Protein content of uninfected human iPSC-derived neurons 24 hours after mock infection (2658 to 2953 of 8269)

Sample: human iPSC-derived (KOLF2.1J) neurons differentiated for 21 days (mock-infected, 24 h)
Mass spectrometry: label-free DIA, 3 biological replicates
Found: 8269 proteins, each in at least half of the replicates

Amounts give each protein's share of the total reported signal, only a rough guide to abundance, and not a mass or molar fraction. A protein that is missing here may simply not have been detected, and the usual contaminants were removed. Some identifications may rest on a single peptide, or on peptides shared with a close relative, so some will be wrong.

2658. CNTNAP5; 33 ppm
2659. ATXN3; 33 ppm
2660. NUDT4B/NUDT4; 33 ppm
2661. CLPTM1L; 33 ppm
2662. ADGRL2; 33 ppm
2663. TSC2; 33 ppm
2664. TOR1AIP1; 33 ppm
2665. UCHL3; 33 ppm
2666. WASF3; 33 ppm
2667. ATPAF1; 33 ppm
2668. NISCH; 33 ppm
2669. GRM2; 33 ppm
2670. NIPSNAP3B/NIPSNAP3A; 33 ppm
2671. BCAR1; 33 ppm
2672. PRRT2; 33 ppm
2673. RHOT2; 33 ppm
2674. ABCB7; 33 ppm
2675. EFR3B; 33 ppm
2676. SNRNP27; 33 ppm
2677. OCIAD1; 33 ppm
2678. GORASP2; 33 ppm
2679. KLC4; 33 ppm
2680. SVBP; 33 ppm
2681. AHCYL1; 33 ppm
2682. PTK2; 33 ppm
2683. ALG1; 33 ppm
2684. SKIC2; 33 ppm
2685. MINPP1; 33 ppm
2686. PRTFDC1; 33 ppm
2687. PDE10A; 33 ppm
2688. NUP205; 33 ppm
2689. SQLE; 33 ppm
2690. TBCEL; 33 ppm
2691. ELP1; 33 ppm
2692. UBE2L6; 33 ppm
2693. PPM1F; 33 ppm
2694. CLTA; 33 ppm
2695. OSBP2; 33 ppm
2696. TCP11L1; 33 ppm
2697. WDFY1; 33 ppm
2698. UBTF; 33 ppm
2699. GET1; 33 ppm
2700. CLDN6; 33 ppm
2701. NDUFAF4; 33 ppm
2702. BCKDHB; 33 ppm
2703. SUPV3L1; 33 ppm
2704. SCRN3; 32 ppm
2705. GMPPA; 32 ppm
2706. COX5A; 32 ppm
2707. CES1; 32 ppm
2708. SLC44A2; 32 ppm
2709. CC2D1A; 32 ppm
2710. MPRIP; 32 ppm
2711. KIF16B; 32 ppm
2712. THEM6; 32 ppm
2713. RPRD1A; 32 ppm
2714. MDGA1; 32 ppm
2715. HEXA; 32 ppm
2716. ITGA9; 32 ppm
2717. USP32; 32 ppm
2718. U2SURP; 32 ppm
2719. MRPS6; 32 ppm
2720. SCAMP4; 32 ppm
2721. CNPY2; 32 ppm
2722. TCF25; 32 ppm
2723. RNF214; 32 ppm
2724. SPG7; 32 ppm
2725. MBOAT7; 32 ppm
2726. DBI; 32 ppm
2727. ERAP1; 32 ppm
2728. RAI14; 32 ppm
2729. SRPK2; 32 ppm
2730. TECTA; 32 ppm
2731. AMER2; 32 ppm
2732. NKIRAS2; 32 ppm
2733. SMARCD1; 32 ppm
2734. SVOP; 32 ppm
2735. ILK; 32 ppm
2736. PCNP; 32 ppm
2737. FAM117B; 32 ppm
2738. KLHL42; 32 ppm
2739. PDE4B; 32 ppm
2740. RPRD1B; 32 ppm
2741. MRPL54; 32 ppm
2742. RUNDC3B; 32 ppm
2743. ZNF326; 32 ppm
2744. CCNY; 32 ppm
2745. WDR26; 32 ppm
2746. MRPS2; 32 ppm
2747. TBC1D9B; 32 ppm
2748. PICK1; 32 ppm
2749. TDRKH; 32 ppm
2750. TBCK; 32 ppm
2751. ITM2C; 32 ppm
2752. PLEKHD1; 32 ppm
2753. DNPH1; 32 ppm
2754. SUOX; 32 ppm
2755. PIGU; 31 ppm
2756. PELO; 31 ppm
2757. ATPAF2; 31 ppm
2758. MCU; 31 ppm
2759. MRPL21; 31 ppm
2760. FDXR; 31 ppm
2761. LYRM7; 31 ppm
2762. DNAJC19; 31 ppm
2763. DOCK11; 31 ppm
2764. CDC42EP4; 31 ppm
2765. FRY; 31 ppm
2766. COG6; 31 ppm
2767. ACO1; 31 ppm
2768. SEMA6D; 31 ppm
2769. CBARP; 31 ppm
2770. R3HCC1; 31 ppm
2771. PLA2G15; 31 ppm
2772. RPA2; 31 ppm
2773. SLC8A1; 31 ppm
2774. MAGI1; 31 ppm
2775. MTREX; 31 ppm
2776. BCL2L13; 31 ppm
2777. PSMD10; 31 ppm
2778. BAZ1B; 31 ppm
2779. AGO4/AGO2/AGO1/…; 31 ppm
2780. TIMM23B/TIMM23; 31 ppm
2781. FAAH; 31 ppm
2782. VPS50; 31 ppm
2783. DRG2; 31 ppm
2784. ARMC8; 31 ppm
2785. UGDH; 31 ppm
2786. MTMR7; 31 ppm
2787. ALK; 31 ppm
2788. APPL1; 31 ppm
2789. NT5C; 31 ppm
2790. SRSF12; 31 ppm
2791. DCBLD2; 31 ppm
2792. SAMD14; 31 ppm
2793. PALM; 31 ppm
2794. VKORC1; 31 ppm
2795. SLC7A6; 31 ppm
2796. RIPOR1; 31 ppm
2797. NUP107; 31 ppm
2798. MRPS14; 31 ppm
2799. WDR13; 31 ppm
2800. TMEM70; 31 ppm
2801. CHAMP1; 31 ppm
2802. LIPA; 31 ppm
2803. SUPT5H; 31 ppm
2804. CYFIP1; 31 ppm
2805. MEX3B/MEX3C/MEX3D/…; 31 ppm
2806. NTMT1; 31 ppm
2807. COX7A2L; 30 ppm
2808. NUP98; 30 ppm
2809. VMA21; 30 ppm
2810. PRPSAP1; 30 ppm
2811. SLC25A46; 30 ppm
2812. XKR7; 30 ppm
2813. IFIT5; 30 ppm
2814. TIMMDC1; 30 ppm
2815. DCUN1D2/DCUN1D1; 30 ppm
2816. PFDN1; 30 ppm
2817. VPS8; 30 ppm
2818. SNW1; 30 ppm
2819. RRP12; 30 ppm
2820. RRAGC; 30 ppm
2821. UBR1; 30 ppm
2822. GRPEL1; 30 ppm
2823. SNX17; 30 ppm
2824. COA7; 30 ppm
2825. MEST; 30 ppm
2826. JAM3; 30 ppm
2827. GCLC; 30 ppm
2828. ARMT1; 30 ppm
2829. ARIH2; 30 ppm
2830. ADGRG2; 30 ppm
2831. GIGYF2; 30 ppm
2832. PRDX4; 30 ppm
2833. NOL9; 30 ppm
2834. MRPL18; 30 ppm
2835. ANKRD13A; 30 ppm
2836. ERMP1; 30 ppm
2837. TAOK2/TAOK1; 30 ppm
2838. PCYT1A; 30 ppm
2839. MTA1; 30 ppm
2840. WBP11; 30 ppm
2841. RAB30; 30 ppm
2842. PTEN; 30 ppm
2843. PIK3C2B; 30 ppm
2844. DNER; 30 ppm
2845. NCK1; 30 ppm
2846. NRM; 30 ppm
2847. TBPL1; 30 ppm
2848. AARS2; 30 ppm
2849. KALRN; 30 ppm
2850. CUL4A; 30 ppm
2851. UBE2G1; 30 ppm
2852. RAPGEF6; 30 ppm
2853. EIF1B/EIF1; 30 ppm
2854. TXNL4A; 30 ppm
2855. PEX5L; 30 ppm
2856. PDCD10; 30 ppm
2857. SAFB2; 30 ppm
2858. ARHGEF2; 30 ppm
2859. POLR2E; 30 ppm
2860. MICOS13; 30 ppm
2861. MRTO4; 30 ppm
2862. BAIAP2; 30 ppm
2863. SPAG9; 29 ppm
2864. TRAPPC9; 29 ppm
2865. NAA35; 29 ppm
2866. CCDC22; 29 ppm
2867. MRPL14; 29 ppm
2868. PDE1B; 29 ppm
2869. SGPL1; 29 ppm
2870. EML2; 29 ppm
2871. KDELR2; 29 ppm
2872. SERPINI1; 29 ppm
2873. FMC1; 29 ppm
2874. ATP2C1; 29 ppm
2875. MECR; 29 ppm
2876. CLPX; 29 ppm
2877. GFOD1; 29 ppm
2878. PRXL2B; 29 ppm
2879. IWS1; 29 ppm
2880. RTL8B/RTL8A/RTL8C; 29 ppm
2881. PI4KA; 29 ppm
2882. TOM1L2; 29 ppm
2883. SORBS2; 29 ppm
2884. SERPINB6/SERPINB8; 29 ppm
2885. TCEAL2; 29 ppm
2886. POMGNT2; 29 ppm
2887. GABBR1; 29 ppm
2888. HERVK_113/ERVK-19/ERVK-11/…; 29 ppm, detected in 2 of 3
2889. KDM3B; 29 ppm
2890. ACOT8; 29 ppm
2891. TRMT112; 29 ppm
2892. FAM120B; 29 ppm
2893. MRPL28; 29 ppm
2894. ITPK1; 29 ppm
2895. METTL9; 29 ppm
2896. YIPF5; 29 ppm
2897. VPS52; 29 ppm
2898. NBAS; 29 ppm
2899. SDR39U1; 29 ppm
2900. EFL1; 29 ppm
2901. DHTKD1; 29 ppm
2902. PRRC2A; 29 ppm
2903. GPC6; 29 ppm
2904. WDR5; 29 ppm
2905. SMC1A; 29 ppm
2906. CNOT3; 29 ppm
2907. ABCA3; 29 ppm
2908. PPM1L; 29 ppm
2909. ALAD; 29 ppm
2910. CERS1; 29 ppm
2911. BAG5; 29 ppm
2912. CPSF1; 29 ppm
2913. PTPRA; 29 ppm
2914. KRT18; 29 ppm
2915. MICALL1; 29 ppm
2916. POLR2B; 29 ppm
2917. MROH1; 29 ppm
2918. SPOCK1; 29 ppm
2919. PTBP3/PTBP1; 29 ppm
2920. ADGRL3; 29 ppm
2921. FBXL16; 29 ppm
2922. CPSF3; 29 ppm
2923. NCSTN; 29 ppm
2924. DNAJC7; 29 ppm
2925. DDHD2; 29 ppm
2926. NLGN3; 29 ppm
2927. PTPN5; 29 ppm
2928. BLVRB; 29 ppm
2929. MRPS30; 29 ppm
2930. DCC; 29 ppm
2931. AMT; 29 ppm
2932. CHML; 28 ppm
2933. ACTN2; 28 ppm
2934. IAH1; 28 ppm
2935. GABBR2; 28 ppm
2936. MLYCD; 28 ppm
2937. ARL15; 28 ppm
2938. MT-ND4; 28 ppm
2939. CPLX2; 28 ppm
2940. KBTBD6/KBTBD7; 28 ppm
2941. ULK3; 28 ppm
2942. BTF3; 28 ppm
2943. ATP2B2; 28 ppm
2944. HCCS; 28 ppm
2945. GABRB3; 28 ppm
2946. NUDT14; 28 ppm
2947. POGLUT1; 28 ppm
2948. GYG1; 28 ppm
2949. TRAF6; 28 ppm
2950. IDE; 28 ppm
2951. ANTXR1/ANTXR2; 28 ppm
2952. DPP7; 28 ppm
2953. ASRGL1; 28 ppm